# ftsA Cell division protein FtsA in Bacillus subtilis

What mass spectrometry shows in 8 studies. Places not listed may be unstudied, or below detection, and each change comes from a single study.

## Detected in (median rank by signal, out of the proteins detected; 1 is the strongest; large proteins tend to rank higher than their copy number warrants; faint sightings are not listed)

- pellicle biofilm [no. 410 of 2500 (1 study)]
- cultured cells [no. 420 of 1700 (7 studies, 120 to 650)]

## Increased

- 60 min at 54 °C vs before heat shock, wild type, in Bacillus subtilis cultures grown in LB medium at 37 °C: 1.6× (n=3)